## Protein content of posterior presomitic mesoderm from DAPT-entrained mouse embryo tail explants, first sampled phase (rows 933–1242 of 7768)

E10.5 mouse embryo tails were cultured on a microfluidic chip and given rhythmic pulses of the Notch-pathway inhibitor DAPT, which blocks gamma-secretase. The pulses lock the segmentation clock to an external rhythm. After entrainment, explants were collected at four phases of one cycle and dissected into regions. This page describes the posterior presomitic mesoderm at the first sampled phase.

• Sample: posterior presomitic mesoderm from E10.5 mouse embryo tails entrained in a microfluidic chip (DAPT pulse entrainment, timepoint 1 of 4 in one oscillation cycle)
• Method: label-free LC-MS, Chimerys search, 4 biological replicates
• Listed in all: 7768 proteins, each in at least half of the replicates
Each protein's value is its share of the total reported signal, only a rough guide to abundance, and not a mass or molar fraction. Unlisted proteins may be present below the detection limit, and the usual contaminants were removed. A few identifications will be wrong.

| rank | gene | protein name | share (%) |
| --- | --- | --- | --- |
| 933 | Myg1 | MYG1 exonuclease | 0.017 |
| 934 | mKIAA0617 | MKIAA0617 protein | 0.017 |
| 935 | Cdc42 | Cell division control protein 42 homolog | 0.017 |
| 936 | Txlna | Putative uncharacterized protein | 0.016 |
| 937 | Lrrc47 | Leucine-rich repeat-containing protein 47 | 0.016 |
| 938 | Csnk2a1 | Casein kinase II subunit alpha | 0.016 |
| 939 | Actr2 | Actin-related protein 2 | 0.016 |
| 940 | Plrg1 | Pleiotropic regulator 1 | 0.016 |
| 941 | Ctbp2 | C-terminal-binding protein 2 | 0.016 |
| 942 | Eif3j2 | Eukaryotic translation initiation factor 3 subunit J-B | 0.016 |
| 943 | Acaa2 | 3-ketoacyl-CoA thiolase, mitochondrial | 0.016 |
| 944 | Luc7l3 | Luc7-like protein 3 | 0.016 |
| 945 | Rfc3 | Replication factor C subunit 3 | 0.016 |
| 946 | Idi1 | Isopentenyl-diphosphate Delta-isomerase 1 | 0.016 |
| 947 | Gatad2b | Transcriptional repressor p66-beta | 0.016 |
| 948 | Smarce1 | SWI/SNF-related matrix-associated actin-dependent regulator of chromatin subfamily E member 1 | 0.016 |
| 949 | Tubb2b | Tubulin beta chain | 0.016 |
| 950 | Gnb1 | Putative uncharacterized protein | 0.016 |
| 951 | Tp53bp1 | TP53-binding protein 1 | 0.016 |
| 952 | Xrn2 | 5'-3' exoribonuclease 2 | 0.016 |
| 953 | Pgrmc1 | Membrane-associated progesterone receptor component 1 | 0.016 |
| 954 | Pdap1 | PDGFA associated protein 1 | 0.016 |
| 955 | Adk | Adenosine kinase | 0.016 |
| 956 | Ctnnbl1 | Putative uncharacterized protein | 0.016 |
| 957 | Crocc | Rootletin | 0.016 |
| 958 | Rnf20 | E3 ubiquitin-protein ligase BRE1A | 0.016 |
| 959 | Apeh | Acylamino-acid-releasing enzyme | 0.016 |
| 960 | Ppp5c | Serine/threonine-protein phosphatase 5 | 0.016 |
| 961 | Ddost | Dolichyl-diphosphooligosaccharide--protein glycosyltransferase 48 kDa subunit | 0.016 |
| 962 | Kif4 | Chromosome-associated kinesin KIF4 | 0.016 |
| 963 | Unk | RING finger protein unkempt homolog | 0.016 |
| 964 | Map1b | Microtubule-associated protein 1B | 0.016 |
| 965 | Lrrc40 | Leucine rich repeat containing 40, isoform CRA_a | 0.016 |
| 966 | Ube2k | Huntingtin interacting protein 2, isoform CRA_e | 0.016 |
| 967 | Snrpa1 | U2 small nuclear ribonucleoprotein A' | 0.016 |
| 968 | Srp54 | Signal recognition particle subunit SRP54 | 0.016 |
| 969 | Rnps1 | RNA-binding protein with serine-rich domain 1 | 0.016 |
| 970 | Akap8 | A kinase (PRKA) anchor protein 8 | 0.016 |
| 971 | Tfrc | Transferrin receptor protein 1 | 0.016 |
| 972 | Pdia5 | Protein disulfide-isomerase A5 | 0.016 |
| 973 | Rab7a | Ras-related protein Rab-7a | 0.016 |
| 974 | Gtpbp4 | GTP-binding protein 4 | 0.016 |
| 975 | H1f10 | H1 histone family, member X | 0.016 |
| 976 | Atrx | Transcriptional regulator ATRX | 0.016 |
| 977 | Dnajc8 | DnaJ homolog subfamily C member 8 | 0.016 |
| 978 | Pcx | Pyruvate carboxylase | 0.016 |
| 979 | Ipo4 | Importin-4 | 0.016 |
| 980 | Erp44 | Endoplasmic reticulum resident protein 44 | 0.016 |
| 981 | Cask | Peripheral plasma membrane protein CASK | 0.016 |
| 982 | Cars1 | Cysteine--tRNA ligase, cytoplasmic | 0.016 |
| 983 | Cbx1 | Chromobox protein homolog 1 | 0.016 |
| 984 | Nup107 | Nuclear pore complex protein Nup107 | 0.016 |
| 985 | Elmo2 | Engulfment and cell motility protein 2 | 0.016 |
| 986 | Glo1 | Lactoylglutathione lyase | 0.016 |
| 987 | Psmd5 | 26S proteasome non-ATPase regulatory subunit 5 | 0.016 |
| 988 | Pmpcb | Mitochondrial-processing peptidase subunit beta | 0.016 |
| 989 | Naa10 | N-acetyltransferase ARD1 homolog (S. cerevisiae), isoform CRA_e | 0.016 |
| 990 | Atp6v1b2 | Uncharacterized protein | 0.016 |
| 991 | Adss2 | Adenylosuccinate synthetase isozyme 2 | 0.015 |
| 992 | Ipo9 | Importin-9 | 0.015 |
| 993 | Spr | Sepiapterin reductase | 0.015 |
| 994 | Rab1a | RAB1A, member RAS oncogene family | 0.015 |
| 995 | Pdcd11 | Protein RRP5 homolog | 0.015 |
| 996 | Cox5b-ps | Cytochrome c oxidase subunit 5B, mitochondrial | 0.015 |
| 997 | Ddx42 | ATP-dependent RNA helicase DDX42 | 0.015 |
| 998 | Skp1 | Putative uncharacterized protein | 0.015 |
| 999 | Sec23a | Protein transport protein Sec23A | 0.015 |
| 1000 | Kdm1a | Lysine-specific histone demethylase 1A | 0.015 |
| 1001 | Rtn4 | Reticulon-4 | 0.015 |
| 1002 | Nudt5 | ADP-sugar pyrophosphatase | 0.015 |
| 1003 | Gna13 | Guanine nucleotide-binding protein subunit alpha-13 | 0.015 |
| 1004 | Hectd1 | E3 ubiquitin-protein ligase HECTD1 | 0.015 |
| 1005 | Wbp11 | Putative uncharacterized protein | 0.015 |
| 1006 | Grb10 | Growth factor receptor-bound protein 10 | 0.015 |
| 1007 | Dnpep | Aspartyl aminopeptidase | 0.015 |
| 1008 | Aprt | Adenine phosphoribosyltransferase | 0.015 |
| 1009 | Cdk11b | Cyclin-dependent kinase 11B | 0.015 |
| 1010 | Adsl | Adenylosuccinate lyase | 0.015 |
| 1011 | Rbm12 | RNA-binding protein 12 | 0.015 |
| 1012 | Tubb6 | Tubulin beta-6 chain | 0.015 |
| 1013 | Tmem43 | Transmembrane protein 43 | 0.015 |
| 1014 | Snx6 | Sorting nexin-6 | 0.015 |
| 1015 | Impa1 | Inositol monophosphatase 1 | 0.015 |
| 1016 | Ehd1 | EH-domain containing 1 | 0.015 |
| 1017 | Mdn1 | Midasin | 0.015 |
| 1018 | Vps29 | Vacuolar protein sorting-associated protein 29 | 0.015 |
| 1019 | Ivd | Isovaleryl-CoA dehydrogenase, mitochondrial | 0.015 |
| 1020 | Snrpd1 | Small nuclear ribonucleoprotein Sm D1 | 0.015 |
| 1021 | Coro1b | Coronin | 0.015 |
| 1022 | Cdk4 | Cyclin-dependent kinase 4 | 0.015 |
| 1023 | Rfc4 | Putative uncharacterized protein | 0.015 |
| 1024 | Ubap2l | Ubiquitin-associated protein 2-like | 0.015 |
| 1025 | Map2k2 | Dual specificity mitogen-activated protein kinase kinase 2 | 0.015 |
| 1026 | Ik | Putative uncharacterized protein | 0.015 |
| 1027 | S100a11 | Protein S100-A11 | 0.015 |
| 1028 | Elp3 | Elongator complex protein 3 | 0.015 |
| 1029 | Mrto4 | Ribosome assembly factor mrt4 | 0.015 |
| 1030 | Fkbp5 | Peptidylprolyl isomerase | 0.015 |
| 1031 | Psmd14 | 26S proteasome non-ATPase regulatory subunit 14 | 0.015 |
| 1032 | Prrc2a | Protein PRRC2A | 0.015 |
| 1033 | Por | NADPH--cytochrome P450 reductase | 0.015 |
| 1034 | Snrnp40 | U5 small nuclear ribonucleoprotein 40 kDa protein | 0.014 |
| 1035 | Phf6 | PHD finger protein 6 | 0.014 |
| 1036 | Rbm17 | Splicing factor 45 | 0.014 |
| 1037 | Dcakd | Dephospho-CoA kinase domain-containing protein | 0.014 |
| 1038 | Ap1g1 | Putative uncharacterized protein | 0.014 |
| 1039 | Ppat | Amidophosphoribosyltransferase | 0.014 |
| 1040 | Nampt | Nicotinamide phosphoribosyltransferase | 0.014 |
| 1041 | Ap2m1 | Adaptor protein complex AP-2, mu1 | 0.014 |
| 1042 | Cpsf1 | Cleavage and polyadenylation specificity factor subunit 1 | 0.014 |
| 1043 | Vapa | Vesicle-associated membrane protein-associated protein A | 0.014 |
| 1044 | Gm20521 | Bcl-2-like protein 2 | 0.014 |
| 1045 | Ttll12 | Tubulin--tyrosine ligase-like protein 12 | 0.014 |
| 1046 | Atp5d | ATP synthase, H+ transporting, mitochondrial F1 complex, delta subunit, isoform CRA_c | 0.014 |
| 1047 | Rfc2 | Replication factor C subunit 2 | 0.014 |
| 1048 | Pspc1 | Paraspeckle component 1 | 0.014 |
| 1049 | Rab18 | Ras-related protein Rab-18 | 0.014 |
| 1050 | Atad3a | ATPase family AAA domain-containing protein 3A | 0.014 |
| 1051 | Rrp1b | Ribosomal RNA processing protein 1 homolog B | 0.014 |
| 1052 | Sall1 | Sal-like 1 (Drosophila) | 0.014 |
| 1053 | Taf15 | TAF15 RNA polymerase II, TATA box binding protein (TBP)-associated factor | 0.014 |
| 1054 | Srsf10 | Putative uncharacterized protein | 0.014 |
| 1055 | Erlin2 | Erlin-2 | 0.014 |
| 1056 | Epha4 | Ephrin type-A receptor 4 | 0.014 |
| 1057 | Cox6c | Cytochrome c oxidase subunit 6C | 0.014 |
| 1058 | Stoml2 | Stomatin-like protein 2, mitochondrial | 0.014 |
| 1059 | Lta4h | Leukotriene A-4 hydrolase | 0.014 |
| 1060 | Ppp4r3a | Serine/threonine-protein phosphatase 4 regulatory subunit 3A | 0.014 |
| 1061 | Rrp12 | RRP12-like protein | 0.014 |
| 1062 | Arid3b | AT-rich interactive domain-containing protein 3B | 0.014 |
| 1063 | Acaca | Acetyl-CoA carboxylase 1 | 0.014 |
| 1064 | RTRAF | RNA transcription, translation and transport factor protein | 0.014 |
| 1065 | Prpf4b | MKIAA0536 protein | 0.014 |
| 1066 | Flnc | Filamin-C | 0.014 |
| 1067 | Ncaph | Condensin complex subunit 2 | 0.014 |
| 1068 | Mesd | LRP chaperone MESD | 0.014 |
| 1069 | Apoa1 | Apolipoprotein A-I | 0.014 |
| 1070 | Gstm1 | Glutathione S-transferase Mu 1 | 0.014 |
| 1071 | Pcnp | PEST proteolytic signal-containing nuclear protein | 0.014 |
| 1072 | Maged2 | Maged2 protein | 0.014 |
| 1073 | Pafah1b3 | Platelet-activating factor acetylhydrolase, isoform 1b, alpha1 subunit, isoform CRA_a | 0.014 |
| 1074 | Capza2 | Capping protein (Actin filament) muscle Z-line, alpha 2, isoform CRA_c | 0.014 |
| 1075 | Agrn | Agrin | 0.014 |
| 1076 | Nrd1 | Nardilysin, N-arginine dibasic convertase, NRD convertase 1 | 0.014 |
| 1077 | Rnpep | Aminopeptidase B | 0.014 |
| 1078 | Zc3h11a | Zinc finger CCCH domain-containing protein 11A | 0.014 |
| 1079 | Prpf3 | U4/U6 small nuclear ribonucleoprotein Prp3 | 0.014 |
| 1080 | Drg1 | Developmentally-regulated GTP-binding protein 1 | 0.014 |
| 1081 | Trip12 | E3 ubiquitin-protein ligase TRIP12 | 0.014 |
| 1082 | Msi2 | RNA-binding protein Musashi homolog 2 | 0.014 |
| 1083 | Ahcyl2 | Adenosylhomocysteinase | 0.014 |
| 1084 | Uqcrfs1 | Cytochrome b-c1 complex subunit Rieske, mitochondrial | 0.014 |
| 1085 | Usp14 | Ubiquitin carboxyl-terminal hydrolase 14 | 0.014 |
| 1086 | Xpo5 | Exportin-5 | 0.013 |
| 1087 | Txndc12 | Thioredoxin domain-containing protein 12 | 0.013 |
| 1088 | Cnot11 | CCR4-NOT transcription complex subunit 11 | 0.013 |
| 1089 | Chmp4b | Charged multivesicular body protein 4b | 0.013 |
| 1090 | Kif11 | Kinesin-like protein KIF11 | 0.013 |
| 1091 | Prkar1a | Putative uncharacterized protein | 0.013 |
| 1092 | Acot7 | Cytosolic acyl coenzyme A thioester hydrolase | 0.013 |
| 1093 | Aimp2 | Aminoacyl tRNA synthase complex-interacting multifunctional protein 2 | 0.013 |
| 1094 | Antxr1 | Anthrax toxin receptor 1 | 0.013 |
| 1095 | Snx2 | Sorting nexin-2 | 0.013 |
| 1096 | Fermt2 | Fermitin family homolog 2 | 0.013 |
| 1097 | Ppwd1 | Peptidylprolyl isomerase domain and WD repeat-containing protein 1 | 0.013 |
| 1098 | Plxnb2 | Plexin-B2 | 0.013 |
| 1099 | Rbm8a | RNA-binding protein 8A | 0.013 |
| 1100 | Basp1 | Brain acid soluble protein 1 | 0.013 |
| 1101 | Arf4 | ADP-ribosylation factor 4 | 0.013 |
| 1102 | Arpc1a | Actin-related protein 2/3 complex subunit 1A | 0.013 |
| 1103 | Rtf1 | RNA polymerase-associated protein RTF1 homolog | 0.013 |
| 1104 | Srsf9 | Serine/arginine-rich splicing factor 9 | 0.013 |
| 1105 | Pls3 | Putative uncharacterized protein | 0.013 |
| 1106 | Ube2m | NEDD8-conjugating enzyme Ubc12 | 0.013 |
| 1107 | Slc2a1 | Solute carrier family 2, facilitated glucose transporter member 1 | 0.013 |
| 1108 | Abcf1 | ATP-binding cassette sub-family F member 1 | 0.013 |
| 1109 | Gps1 | COP9 signalosome complex subunit 1 | 0.013 |
| 1110 | Hnrnpdl | Heterogeneous nuclear ribonucleoprotein D-like | 0.013 |
| 1111 | Sar1a | GTP-binding protein SAR1a | 0.013 |
| 1112 | Wdr77 | Methylosome protein WDR77 | 0.013 |
| 1113 | Smarcd1 | SWI/SNF-related matrix-associated actin-dependent regulator of chromatin subfamily D member 1 | 0.013 |
| 1114 | Suclg2 | Succinate--CoA ligase [GDP-forming] subunit beta, mitochondrial | 0.013 |
| 1115 | Ehmt1 | Histone-lysine N-methyltransferase EHMT1 | 0.013 |
| 1116 | Uqcrb | Cytochrome b-c1 complex subunit 7 | 0.013 |
| 1117 | Ptpn23 | Tyrosine-protein phosphatase non-receptor type 23 | 0.013 |
| 1118 | Sh3gl1 | Putative uncharacterized protein | 0.013 |
| 1119 | Cyb5r3 | NADH-cytochrome b5 reductase 3 | 0.013 |
| 1120 | Dync1li1 | Dynein cytoplasmic 1 light intermediate chain 1 | 0.013 |
| 1121 | Nup214 | Nuclear pore complex protein Nup214 | 0.013 |
| 1122 | Ppil1 | Peptidyl-prolyl cis-trans isomerase | 0.013 |
| 1123 | Enah | Protein enabled homolog | 0.013 |
| 1124 | Dync1i2 | Cytoplasmic dynein 1 intermediate chain 2 | 0.013 |
| 1125 | Hmgn2 | Non-histone chromosomal protein HMG-17 | 0.013 |
| 1126 | Snx12 | Putative uncharacterized protein | 0.013 |
| 1127 | Carm1 | Histone-arginine methyltransferase CARM1 | 0.013 |
| 1128 | Ylpm1 | YLP motif-containing protein 1 | 0.013 |
| 1129 | Rbm15 | RNA-binding protein 15 | 0.013 |
| 1130 | Fam98b | Protein FAM98B | 0.013 |
| 1131 | Tut4 | Terminal uridylyltransferase 4 | 0.013 |
| 1132 | Cops6 | COP9 (Constitutive photomorphogenic) homolog, subunit 6 (Arabidopsis thaliana), isoform CRA_b | 0.013 |
| 1133 | Gsta4 | Glutathione S-transferase A4 | 0.013 |
| 1134 | Hip1 | Huntingtin-interacting protein 1 | 0.013 |
| 1135 | Cstf1 | Cleavage stimulation factor subunit 1 | 0.013 |
| 1136 | Pold1 | DNA polymerase delta catalytic subunit | 0.013 |
| 1137 | Palld | Palladin | 0.013 |
| 1138 | Tbl1x | F-box-like/WD repeat-containing protein TBL1X | 0.013 |
| 1139 | Atp5pf | ATP synthase peripheral stalk subunit F6, mitochondrial | 0.013 |
| 1140 | Aifm1 | Apoptosis-inducing factor 1, mitochondrial | 0.013 |
| 1141 | Srrm1 | Serine/arginine repetitive matrix protein 1 | 0.013 |
| 1142 | Ncapg | Non-SMC condensin I complex, subunit G | 0.012 |
| 1143 | Cstf2t | Cleavage stimulation factor subunit 2 tau variant | 0.012 |
| 1144 | Lyar | Cell growth-regulating nucleolar protein | 0.012 |
| 1145 | Poldip3 | MKIAA1649 protein | 0.012 |
| 1146 | Raver1 | Ribonucleoprotein PTB-binding 1 | 0.012 |
| 1147 | Snrpe | Small nuclear ribonucleoprotein E | 0.012 |
| 1148 | Champ1 | Chromosome alignment-maintaining phosphoprotein 1 | 0.012 |
| 1149 | Dnajc9 | DnaJ homolog subfamily C member 9 | 0.012 |
| 1150 | Dbnl | Drebrin-like protein | 0.012 |
| 1151 | Kpna3 | Importin subunit alpha-4 | 0.012 |
| 1152 | Tbcb | Tubulin-folding cofactor B | 0.012 |
| 1153 | Actr1a | Alpha-centractin | 0.012 |
| 1154 | Fxr2 | Fragile X mental retardation syndrome-related protein 2 | 0.012 |
| 1155 | Gipc1 | PDZ domain-containing protein GIPC1 | 0.012 |
| 1156 | Larp1 | La-related protein 1 | 0.012 |
| 1157 | Stag2 | Cohesin subunit SA-2 | 0.012 |
| 1158 | Igf1r | Insulin-like growth factor 1 receptor | 0.012 |
| 1159 | Ebna1bp2 | Probable rRNA-processing protein EBP2 | 0.012 |
| 1160 | Khdrbs3 | KH domain-containing, RNA-binding, signal transduction-associated protein 3 | 0.012 |
| 1161 | Uap1l1 | Putative uncharacterized protein | 0.012 |
| 1162 | Pes1 | Pescadillo homolog | 0.012 |
| 1163 | Nup153 | Nuclear pore complex protein Nup153 | 0.012 |
| 1164 | Crkl | Crk-like protein | 0.012 |
| 1165 | Cops3 | COP9 signalosome complex subunit 3 | 0.012 |
| 1166 | Cpne3 | Copine-3 | 0.012 |
| 1167 | Ddx39a | Putative uncharacterized protein | 0.012 |
| 1168 | Cyp51a1 | Lanosterol 14-alpha demethylase | 0.012 |
| 1169 | Wdr5 | WD repeat-containing protein 5 | 0.012 |
| 1170 | Hsd17b12 | Very-long-chain 3-oxoacyl-CoA reductase | 0.012 |
| 1171 | Utp20 | Small subunit processome component 20 homolog | 0.012 |
| 1172 | Arih1 | E3 ubiquitin-protein ligase ARIH1 | 0.012 |
| 1173 | Crabp1 | Cellular retinoic acid-binding protein 1 | 0.012 |
| 1174 | Ube2d2 | Ubiquitin-conjugating enzyme E2 D2 | 0.012 |
| 1175 | Eif3m | Eukaryotic translation initiation factor 3 subunit M | 0.012 |
| 1176 | Rad21 | Double-strand-break repair protein rad21 homolog | 0.012 |
| 1177 | Tpd52l2 | Tumor protein D54 | 0.012 |
| 1178 | Bzw2 | eIF5-mimic protein 1 | 0.012 |
| 1179 | Lama5 | Laminin subunit alpha-5 | 0.012 |
| 1180 | Ube2l3 | Putative uncharacterized protein | 0.012 |
| 1181 | Lin28a | Protein lin-28 homolog A | 0.012 |
| 1182 | Rad50 | DNA repair protein RAD50 | 0.012 |
| 1183 | Uba6 | Ubiquitin-like modifier-activating enzyme 6 | 0.012 |
| 1184 | Gja1 | Gap junction alpha-1 protein | 0.012 |
| 1185 | Dpysl3 | Dihydropyrimidinase-related protein 3 | 0.012 |
| 1186 | Usp9x | Ubiquitin carboxyl-terminal hydrolase 9X | 0.012 |
| 1187 | Dcps | m7GpppX diphosphatase | 0.012 |
| 1188 | Pbdc1 | Protein PBDC1 | 0.012 |
| 1189 | Cul7 | Cullin 7 | 0.012 |
| 1190 | Cdc23 | CDC23 (Cell division cycle 23, yeast, homolog), isoform CRA_c | 0.012 |
| 1191 | Pitpnb | Phosphatidylinositol transfer protein beta isoform | 0.012 |
| 1192 | Sin3a | Paired amphipathic helix protein Sin3a | 0.012 |
| 1193 | Hnrnpul1 | Heterogeneous nuclear ribonucleoprotein U-like protein 1 | 0.012 |
| 1194 | Cct6b | Chaperonin containing Tcp1, subunit 6b (Zeta) | 0.012 |
| 1195 | Hprt1 | Hypoxanthine-guanine phosphoribosyltransferase | 0.012 |
| 1196 | Napa | Alpha-soluble NSF attachment protein | 0.012 |
| 1197 | Uba3 | NEDD8-activating enzyme E1 catalytic subunit | 0.012 |
| 1198 | Ugp2 | UTP--glucose-1-phosphate uridylyltransferase | 0.012 |
| 1199 | Rae1 | mRNA export factor | 0.012 |
| 1200 | Sbds | Ribosome maturation protein SBDS | 0.012 |
| 1201 | Arhgef2 | Rho guanine nucleotide exchange factor 2 | 0.012 |
| 1202 | Nudcd2 | NudC domain-containing protein 2 | 0.012 |
| 1203 | Fhl1 | Four and a half LIM domains protein 1 | 0.012 |
| 1204 | Ergic3 | Endoplasmic reticulum-Golgi intermediate compartment protein 3 | 0.012 |
| 1205 | Rif1 | Telomere-associated protein RIF1 | 0.012 |
| 1206 | Itpa | Inosine triphosphate pyrophosphatase | 0.012 |
| 1207 | Znf207 | BUB3-interacting and GLEBS motif-containing protein ZNF207 | 0.012 |
| 1208 | Wdr82 | WD repeat-containing protein 82 | 0.012 |
| 1209 | Eml2 | Echinoderm microtubule-associated protein-like 2 | 0.012 |
| 1210 | Nsf | Vesicle-fusing ATPase | 0.012 |
| 1211 | Klc1 | Kinesin light chain 1 | 0.011 |
| 1212 | Edf1 | Endothelial differentiation-related factor 1 | 0.011 |
| 1213 | Clint1 | Clathrin interactor 1 | 0.011 |
| 1214 | Trrap | Transformation/transcription domain-associated protein | 0.011 |
| 1215 | Capn2 | Calpain-2 catalytic subunit | 0.011 |
| 1216 | Samhd1 | Deoxynucleoside triphosphate triphosphohydrolase SAMHD1 | 0.011 |
| 1217 | Tfam | Transcription factor A, mitochondrial | 0.011 |
| 1218 | Phf5a | PHD finger-like domain-containing protein 5A | 0.011 |
| 1219 | Rbm22 | Pre-mRNA-splicing factor RBM22 | 0.011 |
| 1220 | Sec24c | SEC24 related gene family, member C (S. cerevisiae), isoform CRA_a | 0.011 |
| 1221 | Kif2c | Kinesin-like protein | 0.011 |
| 1222 | Eci1 | Enoyl-CoA delta isomerase 1, mitochondrial | 0.011 |
| 1223 | Clasp1 | CLIP-associating protein 1 | 0.011 |
| 1224 | Pgls | 6-phosphogluconolactonase | 0.011 |
| 1225 | Polr2e | DNA-directed RNA polymerases I, II, and III subunit RPABC1 | 0.011 |
| 1226 | Fam162a | Protein FAM162A | 0.011 |
| 1227 | Mat2b | Methionine adenosyltransferase 2 subunit beta | 0.011 |
| 1228 | Thoc1 | THO complex subunit 1 | 0.011 |
| 1229 | Pfdn5 | Putative uncharacterized protein | 0.011 |
| 1230 | Arpc1b | Actin-related protein 2/3 complex subunit 1B | 0.011 |
| 1231 | Pepd | Peptidase D | 0.011 |
| 1232 | Lsm8 | U6 snRNA-associated Sm-like protein LSm8 | 0.011 |
| 1233 | Gnl3 | Guanine nucleotide-binding protein-like 3 | 0.011 |
| 1234 | Gstm5 | Glutathione S-transferase Mu 5 | 0.011 |
| 1235 | P4ha1 | Putative uncharacterized protein | 0.011 |
| 1236 | Crnkl1 | Crooked neck-like protein 1 | 0.011 |
| 1237 | Akr1a1 | Putative uncharacterized protein | 0.011 |
| 1238 | Cul5 | Cullin 5 | 0.011 |
| 1239 | Cpne1 | Copine-1 | 0.011 |
| 1240 | Sall4 | Sal-like protein 4 | 0.011 |
| 1241 | Nvl | Nuclear valosin-containing protein-like | 0.011 |
| 1242 | Sec61a1 | Protein transport protein Sec61 subunit alpha isoform 1 | 0.011 |